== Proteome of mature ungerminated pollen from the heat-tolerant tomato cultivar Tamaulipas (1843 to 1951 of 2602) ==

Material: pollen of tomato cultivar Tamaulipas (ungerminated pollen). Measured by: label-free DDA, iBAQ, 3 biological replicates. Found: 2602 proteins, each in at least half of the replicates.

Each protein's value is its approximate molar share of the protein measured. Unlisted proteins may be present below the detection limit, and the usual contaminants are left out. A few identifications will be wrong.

- CQW23_02614 (Solyc01g068640.3.1 AarF domain-containing protein kinase 4 (AHRD V3.3 *** A0A2G2XSA9_CAPBA)) [A0A2G2XSA9] from Capsicum baccatum	15 ppm
- LOC109004981 (Solyc12g049580.2.1 translation initiation factor eIF-2B subunit alpha (AHRD V3.3 *** A0A2I4G5S8_9ROSI)) [A0A2I4G5S8] from Juglans regia	15 ppm
- Solyc03g117790.2.1Serine/threonine-prote (Solyc03g117790.2.1 Serine/threonine-protein kinase OS.1)	15 ppm
- GAPC2 (Solyc03g111010.5.1 Glyceraldehyde-3-phosphate dehydrogenase (AHRD V3.11 *** tr) [A0A0F7JIC2] from Nicotiana benthamiana	15 ppm
- A0A2I0VZH4 (Solyc12g077590.2.1 Peptidyl-tRNA hydrolase, PTH2 family (AHRD V3.3 *** A0A2I0VZH4_9ASPA)) from Dendrobium catenatum	15 ppm, seen in 2 of 3
- CFOL_v3_23462 (Solyc11g065390.3.1 DUF604 domain-containing protein (AHRD V3.3 *** A0A1Q3CIC6_CEPFO)) [A0A1Q3CIC6] from Cephalotus follicularis	15 ppm
- CQW23_14861 (Solyc11g072970.2.1 Nudix hydrolase 9 (AHRD V3.3 *** A0A2G2WKD2_CAPBA)) [A0A2G2WKD2] from Capsicum baccatum	15 ppm, seen in 2 of 3
- A0A2G3ATH9 (Solyc10g006450.3.1 COBRA-like protein 10 (AHRD V3.3 *** A0A2G3ATH9_CAPCH))	15 ppm
- B9S0A7 (Solyc10g085830.2.1 O-methyltransferase, putative (AHRD V3.3 *** B9S0A7_RICCO)) from Ricinus communis	15 ppm
- T459_04134 (Solyc02g062790.3.1 Proline-rich receptor-like protein kinase PERK7 (AHRD V3.3 *** A0A2G3A4A7_CAPAN)) [A0A2G3A4A7] from Capsicum annuum	15 ppm
- G1XXB6 (Solyc01g100410.3.1 Iron-sulfur cluster insertion protein erpA (AHRD V3.3 *** G1XXB6_9PROT))	15 ppm, seen in 2 of 3
- Solyc12g099070.1.1Inositoltransporter3 (Solyc12g099070.1.1 Inositol transporter 3)	15 ppm
- CFOL_v3_11174 (Solyc10g009050.3.1 DUF616 domain-containing protein (AHRD V3.3 *** A0A1Q3BIE2_CEPFO)) [A0A1Q3BIE2] from Cephalotus follicularis	14 ppm
- Solyc04g015680.3.1insulindegradingenzyme (Solyc04g015680.3.1 insulin degrading enzyme)	14 ppm
- MP_TR4538_c0_g1_i1_g.11969 (Solyc10g008990.5.1 Trafficking protein particle complex subunit 13 (AHRD V3.11 *** tr) [A0A1J3IPC4] from Noccaea caerulescens	14 ppm
- BKCO1_2600084 (Solyc01g100740.4.1 Xaa-pro aminopeptidase (AHRD V3.3 *** A0A1J9S034_9PEZI)) [A0A1J9S034] from Diplodia corticola	14 ppm
- CQW23_16097 (Solyc06g082740.3.1 Reticulon-like protein (AHRD V3.3 *** A0A2G2WP42_CAPBA)) [A0A2G2WP42] from Capsicum baccatum	14 ppm
- G5DXK7 (Solyc06g035870.3.1 Membrane steroid-binding protein (AHRD V3.3 *** G5DXK7_SILLA)) from Silene latifolia	14 ppm
- Solyc03g098700.1.1Cysteineproteaseinhibi (Solyc03g098700.1.1 Cysteine protease inhibitor.1)	14 ppm, seen in 2 of 3
- I6YVX5 (Solyc02g063547.1.1 Squalene epoxidase (AHRD V3.3 *** I6YVX5_9ASPA)) from Chlorophytum borivilianum	14 ppm
- A0A2I4FJ12 (Solyc01g107750.3.1 phosphatidylinositol 3,4,5-trisphosphate 3-phosphatase and protein-tyrosine-phosphatase PTEN2A-like (AHRD V3.3 *** A0A2I4FJ12_9ROSI)) from Juglans regia	14 ppm
- Solyc07g040750.2.1RNAhelicaseDEAD21 (Solyc07g040750.2.1 RNA helicase DEAD21)	14 ppm
- LE_TR11633_c0_g1_i1_g.38204 (Solyc01g095120.3.1 Proline iminopeptidase (AHRD V3.3 *** A0A1J3I0I9_NOCCA)) [A0A1J3I0I9] from Noccaea caerulescens	14 ppm
- CTI12_AA060600 (Solyc08g023500.5.1 Metallo-hydrolase/oxidoreductase superfamily protein (AHRD V3.11 *** tr) [A0A2U1PDH4] from Artemisia annua	14 ppm
- P93027 (Solyc01g107130.4.1 Vacuolar sorting receptor homolog (AHRD V3.3 *** P93027_ARATH)) from Arabidopsis thaliana	14 ppm
- Solyc03g123800.3.1MAPkinasekinase2 (Solyc03g123800.3.1 MAP kinase kinase 2)	14 ppm
- KFL_001320220 (Solyc03g098500.4.1 ARF GTPase-activating domain-containing protein (AHRD V3.3 *-* A0A1Y1HWJ5_KLENI)) [A0A1Y1HWJ5] from Klebsormidium nitens	14 ppm
- Solyc03g098010.3.1phosphatestarvationind (Solyc03g098010.3.1 phosphate starvation inducible gene TPSI1)	14 ppm
- A0A1U8EWD8 (Solyc12g036200.2.1 Peptidyl-prolyl cis-trans isomerase (AHRD V3.3 *** A0A1U8EWD8_CAPAN),Pfam:PF13616) from Capsicum annuum	14 ppm
- Solyc03g111580.3.1Zincfingertranscriptio (Solyc03g111580.3.1 Zinc finger transcription factor 27)	14 ppm
- A0A2G2Z3Q6 (Solyc08g068440.4.1 Lipoyl synthase, mitochondrial (AHRD V3.3 *** A0A2G2Z3Q6_CAPAN)) from Capsicum annuum	14 ppm
- Solyc02g021240.3.1oligopeptidetransporte (Solyc02g021240.3.1 oligopeptide transporter 1)	14 ppm
- T459_09591 (Solyc03g083390.5.1 Nuclear migration protein nudC (AHRD V3.11 *** tr) [A0A1U8FZY1] from Capsicum annuum	14 ppm
- CFOL_v3_15823 (Solyc05g013170.2.1 GCK domain-containing protein (AHRD V3.3 *-* A0A1Q3BWH3_CEPFO)) [A0A1Q3BWH3] from Cephalotus follicularis	14 ppm
- Solyc06g062510.3.1Chargedmultivesicularb (Solyc06g062510.3.1 Charged multivesicular body protein.1)	14 ppm
- BTL08 (Solyc03g098590.3.1 RING/U-box superfamily protein (AHRD V3.3 *** A0A1I9LQQ9_ARATH)) [A0A1I9LQQ9] from Arabidopsis thaliana	14 ppm
- LOC109018468 (Solyc09g065480.2.1 type I inositol polyphosphate 5-phosphatase 4-like (AHRD V3.3 *** A0A2I4HJ41_9ROSI)) [A0A2I4HJ41] from Juglans regia	14 ppm
- Solyc05g007190.4.1SlSUT2 (Solyc05g007190.4.1 SlSUT2)	14 ppm
- Solyc12g056060.3.1myosinheavychain-likep (Solyc12g056060.3.1 myosin heavy chain-like protein (AHRD V3.3 *** AT5G41780.4))	14 ppm
- T459_29456 (Solyc11g008430.2.1 Ras-related protein Rab-5C (AHRD V3.3 *** A0A1U8EYT0_CAPAN)) [A0A1U8EYT0] from Capsicum annuum	14 ppm, seen in 2 of 3
- At1g67850 (Solyc11g069550.1.1 Lysine ketoglutarate reductase trans-splicing protein (DUF707) (AHRD V3.3 *** A0A1P8AMP7_ARATH)) [A0A1P8AMP7] from Arabidopsis thaliana	14 ppm
- CQW23_25494 (Solyc04g015340.3.1 Carboxypeptidase (AHRD V3.3 *** A0A2G2VL35_CAPBA)) [A0A2G2VL35] from Capsicum baccatum	14 ppm
- B6T2R9 (Solyc12g010180.2.1 Anthranilate synthase component II (AHRD V3.3 *** B6T2R9_MAIZE)) from Zea mays	14 ppm, seen in 2 of 3
- A0A2G3CKZ4 (Solyc03g033400.4.1 Vacuolar protein sorting-associated protein 35 (AHRD V3.3 *** A0A2G3CKZ4_CAPCH))	14 ppm
- BVC80_1835g629 (Solyc06g075540.3.1 HAD-superfamily hydrolase (AHRD V3.3 *** A0A200R642_9MAGN)) [A0A200R642] from Macleaya cordata	14 ppm
- Solyc08g006000.3.1keratin-associatedprot (Solyc08g006000.3.1 keratin-associated protein (DUF1218) (AHRD V3.3 *** AT4G31130.1))	14 ppm
- LOC100275997 (Solyc10g081380.2.1 DnaJ/Hsp40 cysteine-rich domain superfamily protein (AHRD V3.3 *** B6T2N0_MAIZE)) [B6T2N0] from Zea mays	14 ppm
- A0A2I4GTH2 (Solyc06g069210.3.1 protein CASP (AHRD V3.3 *** A0A2I4GTH2_9ROSI))	14 ppm
- Solyc02g067180.3.1cystathioninegammasynt (Solyc02g067180.3.1 cystathionine gamma synthase)	14 ppm
- CQW23_21141 (Solyc09g008400.3.1 Serine/threonine protein phosphatase 2A regulatory subunit (AHRD V3.3 *** A0A2G2VX63_CAPBA)) [A0A2G2VX63] from Capsicum baccatum	14 ppm, seen in 2 of 3
- MP_TR18831_c0_g1_i1_g.53714 (Solyc07g014610.4.1 GPI ethanolamine phosphate transferase 3 (AHRD V3.3 *** A0A1J3JQN1_NOCCA)) [A0A1J3JQN1] from Noccaea caerulescens	13 ppm
- Solyc04g055120.3.1ABCtransporterDfamilym (Solyc04g055120.3.1 ABC transporter D family member.1)	13 ppm
- A0A2U1N847 (Solyc12g096060.2.1 MOB kinase activator family (AHRD V3.3 *** A0A2U1N847_ARTAN)) from Artemisia annua	13 ppm
- Solyc09g065540.3.1biotin-bindingprotein (Solyc09g065540.3.1 biotin-binding protein)	13 ppm
- T459_02829 (Solyc01g079720.3.1 Protein phosphatase 2C 70 (AHRD V3.3 *** A0A1U8E8U4_CAPAN)) [A0A1U8E8U4] from Capsicum annuum	13 ppm
- A0A2G3BRU7 (Solyc10g084140.2.1 Ferrochelatase (AHRD V3.3 *** A0A2G3BRU7_CAPCH))	13 ppm
- A0A1U8GH76 (Solyc03g005410.4.1 Phosphatidate cytidylyltransferase (AHRD V3.3 *** A0A1U8GH76_CAPAN),Pfam:PF01148) from Capsicum annuum	13 ppm
- T459_14690 (Solyc04g047770.3.1 VHS domain-containing protein (AHRD V3.3 *** A0A2G2ZIB2_CAPAN)) [A0A2G2ZIB2] from Capsicum annuum	13 ppm
- B6TWM7 (Solyc04g049550.3.1 CDP-diacylglycerol--glycerol-3-phosphate 3-phosphatidyltransferase (AHRD V3.3 *** B6TWM7_MAIZE)) from Zea mays	13 ppm
- Solyc01g091020.3.1GolgiSNAPreceptorcompl (Solyc01g091020.3.1 Golgi SNAP receptor complex member.1)	13 ppm, seen in 2 of 3
- T459_34146 (Solyc05g055090.4.1 Ubiquitin carboxyl-terminal hydrolase 12 (AHRD V3.3 *** A0A2G2XX24_CAPAN)) [A0A2G2XX24] from Capsicum annuum	13 ppm
- BVC80_1665g63 (Solyc01g080330.5.1 Bax inhibitor 1-related (AHRD V3.11 *-* tr) [A0A200RBK8] from Macleaya cordata	13 ppm
- CQW23_26430 (Solyc05g024340.1.1 Exocyst subunit Exo70 family protein (AHRD V3.3 *** A0A2G2VNR9_CAPBA)) [A0A2G2VNR9] from Capsicum baccatum	13 ppm
- T459_12261 (Solyc11g030720.2.1 2-alkenal reductase (NADP(+)-dependent) (AHRD V3.3 *** A0A2G2ZP98_CAPAN)) [A0A2G2ZP98] from Capsicum annuum	13 ppm
- CQW23_05289 (Solyc02g091410.3.1 Protease Do-like 7 (AHRD V3.3 *** A0A2G2XH23_CAPBA)) [A0A2G2XH23] from Capsicum baccatum	13 ppm
- Solyc06g007320.3.1Ubiquitinactivatingenz (Solyc06g007320.3.1 Ubiquitin activating enzyme .1)	13 ppm
- TorRG33x02_194530 (Solyc04g076290.3.1 O-fucosyltransferase (AHRD V3.3 *** A0A2P5EGU4_TREOI)) [A0A2P5EGU4] from Trema orientale	13 ppm
- CQW23_00813 (Solyc08g075730.3.1 Fe-S cluster assembly protein DRE2 (AHRD V3.3 *** A0A2G2XLV2_CAPBA)) [A0A2G2XLV2] from Capsicum baccatum	13 ppm
- Solyc03g116500.4.1polygalacturonase(XOPG (Solyc03g116500.4.1 polygalacturonase (XOPG1))	13 ppm
- cbn60 (Solyc01g028810.3.1 Beta chaperonin 60 (AHRD V3.3 *** Q0W9E2_SOLCO)) [Q0W9E2] from Solanum lycopersicum	13 ppm
- L195_g021774 (Solyc04g081810.5.1 Subtilisin-like protease-like protein (AHRD V3.11 *** tr) [A0A2K3N634] from Trifolium pratense	13 ppm
- Solyc01g108230.3.1LA.1 (Solyc01g108230.3.1 LA.1)	13 ppm, seen in 2 of 3
- A0A2G3D4B3 (Solyc02g069640.4.1 Gamma-soluble NSF attachment protein (AHRD V3.11 *** tr)	13 ppm
- At4g27100 (Solyc10g006440.3.1 Ypt/Rab-GAP domain of gyp1p superfamily protein (AHRD V3.3 *** F4JIR5_ARATH)) [F4JIR5] from Arabidopsis thaliana	13 ppm
- CTI12_AA536240 (Solyc10g061840.3.1 S-adenosyl-L-methionine-dependent methyltransferases superfamily protein (AHRD V3.3 *** A0A2U1L2R0_ARTAN)) [A0A2U1L2R0] from Artemisia annua	13 ppm
- T459_04390 (Solyc02g021440.4.1 Non-specific serine/threonine protein kinase (AHRD V3.3 *** A0A2G3A4W0_CAPAN)) [A0A2G3A4W0] from Capsicum annuum	13 ppm
- CTI12_AA320100 (Solyc08g021940.4.1 Calcium-dependent lipid-binding (CaLB domain) family protein (AHRD V3.11 *-* tr) [A0A2U1MY23] from Artemisia annua	13 ppm, seen in 2 of 3
- CTI12_AA389140 (Solyc03g007490.3.1 Cytochrome c oxidase assembly protein COX16 (AHRD V3.3 *-* A0A2U1MEP7_ARTAN)) [A0A2U1MEP7] from Artemisia annua	13 ppm, seen in 2 of 3
- CQW23_23148 (Solyc10g006240.3.1 Pyridoxal phosphate homeostasis protein (AHRD V3.3 *** A0A2G2VR44_CAPBA)) [A0A2G2VR44] from Capsicum baccatum	13 ppm
- LOC100275703 (Solyc07g007610.2.1 RING/U-box superfamily protein (AHRD V3.3 *-* B6SXU5_MAIZE)) [B6SXU5] from Zea mays	13 ppm, seen in 2 of 3
- Solyc11g072290.3.1Cysteineandhistidine-r (Solyc11g072290.3.1 Cysteine and histidine-rich domain-containing protein RA.1)	13 ppm
- A0A2G2V8K0 (Solyc03g117940.3.1 U2 small nuclear ribonucleoprotein A (AHRD V3.3 *** A0A2G2V8K0_CAPBA),Pfam:PF14580) from Capsicum baccatum	13 ppm
- LOC108988333 (Solyc03g097070.3.1 TOM1-like protein 2 (AHRD V3.3 *** A0A2I4ECI5_9ROSI)) [A0A2I4ECI5] from Juglans regia	13 ppm
- Solyc07g041160.3.1membraneprotein(AHRDV3 (Solyc07g041160.3.1 membrane protein (AHRD V3.3 *** AT5G35460.2))	13 ppm
- Solyc06g084520.3.1Cul1 (Solyc06g084520.3.1 Cul1)	13 ppm
- A0A2U1LK20 (Solyc01g112240.4.1 Alpha-1,3-mannosyl-glycoprotein 2-beta-N-acetylglucosaminyltransferase (AHRD V3.3 *** A0A2U1LK20_ARTAN)) from Artemisia annua	12 ppm
- MP_TR7866_c0_g1_i1_g.22663 (Solyc06g062750.3.1 5-nucleotidase SurE (AHRD V3.3 *** A0A1J3IMC7_NOCCA)) [A0A1J3IMC7] from Noccaea caerulescens	12 ppm
- CQW23_16192 (Solyc07g006850.3.1 Xyloglucan endotransglucosylase/hydrolase (AHRD V3.3 *** A0A2G2WAC4_CAPBA)) [A0A2G2WAC4] from Capsicum baccatum	12 ppm
- A0A2G3BJB2 (Solyc09g007820.2.1 BTB/POZ domain-containing protein (AHRD V3.3 *** A0A2G3BJB2_CAPCH))	12 ppm
- Solyc01g108250.3.1DEM2 (Solyc01g108250.3.1 DEM2)	12 ppm
- BVC80_9035g55 (Solyc09g065520.5.1 Homocysteine S-methyltransferase (AHRD V3.11 *** tr) [A0A200QYH8] from Macleaya cordata	12 ppm
- T459_31198 (Solyc12g096650.2.1 Vacuolar protein sorting-associated protein 20-like protein 2 (AHRD V3.3 *** A0A1U8F6J1_CAPAN)) [A0A1U8F6J1] from Capsicum annuum	12 ppm
- Solyc11g006505.2.1Nucleartransportfactor	12 ppm, seen in 2 of 3
- CTI12_AA003360 (Solyc09g009500.3.1 Alpha/beta-Hydrolases superfamily protein (AHRD V3.3 *** A0A2U1QP59_ARTAN)) [A0A2U1QP59] from Artemisia annua	12 ppm
- T459_16173 (Solyc06g005800.3.1 Serine/threonine-protein phosphatase (AHRD V3.3 *** A0A2G2Z893_CAPAN)) [A0A2G2Z893] from Capsicum annuum	12 ppm, seen in 2 of 3
- CEY00_Acc16788 (Solyc10g006930.4.1 Plant intracellular Ras-group-related LRR protein (AHRD V3.3 *** A0A2R6QK70_ACTCH)) [A0A2R6QK70] from Actinidia chinensis	12 ppm, seen in 2 of 3
- LOC107759479 (Solyc10g081940.2.1 Exocyst subunit Exo70 family protein (AHRD V3.3 *** A0A1S3WZ57_TOBAC)) [A0A1S3WZ57] from Nicotiana tabacum	12 ppm
- Solyc05g015495.1.1Glucuronoxylan4-O-meth (Solyc05g015495.1.1 Glucuronoxylan 4-O-methyltransferase.1)	12 ppm
- AUXILIN-LIKE2 (Solyc06g082840.4.1 Chaperone DnaJ-domain superfamily protein (AHRD V3.3 *-* F4JRF7_ARATH)) [F4JRF7] from Arabidopsis thaliana	12 ppm
- CQW23_15693 (Solyc07g056010.3.1 Conserved oligomeric Golgi complex subunit 4 (AHRD V3.3 *** A0A2G2WMR4_CAPBA)) [A0A2G2WMR4] from Capsicum baccatum	12 ppm
- A0A2G3CZS7 (Solyc03g118610.4.1 SURF1-like protein (AHRD V3.3 *** A0A2G3CZS7_CAPCH))	12 ppm
- Solyc05g015250.2.1Mannosyl-oligosacchari (Solyc05g015250.2.1 Mannosyl-oligosaccharide glucosidase GC.1)	12 ppm, seen in 2 of 3
- B5LAV1 (Solyc05g009030.5.1 3-isopropylmalate dehydrogenase (AHRD V3.11 *** tr) from Capsicum annuum	12 ppm, seen in 2 of 3
- TanjilG_23977 (Solyc09g057650.3.1 40S ribosomal protein S8 (AHRD V3.3 *** A0A1J7GEB5_LUPAN)) [A0A1J7GEB5] from Lupinus angustifolius	12 ppm
- BVC80_717g16 (Solyc08g015630.3.1 Inositol-tetrakisphosphate 1-kinase (AHRD V3.3 *** A0A200PM73_9MAGN)) [A0A200PM73] from Macleaya cordata	12 ppm
- LOC109011342 (Solyc11g007960.2.1 acyl-CoA-binding domain-containing protein 4 (AHRD V3.3 *** A0A2I4GVW9_9ROSI)) [A0A2I4GVW9] from Juglans regia	12 ppm
- CTI12_AA320250 (Solyc01g104870.3.1 ENTH/ANTH/VHS superfamily protein (AHRD V3.3 *-* A0A2U1N0Z9_ARTAN)) [A0A2U1N0Z9] from Artemisia annua	12 ppm
- Solyc01g091190.3.15-enolpyruvylshikimate (Solyc01g091190.3.1 5-enolpyruvylshikimate-3-phosphate synthase)	12 ppm
- LOC100284068 (Solyc09g089880.3.1 Electron transfer flavoprotein beta-subunit (AHRD V3.3 *** B6TPR6_MAIZE)) [B6TPR6] from Zea mays	12 ppm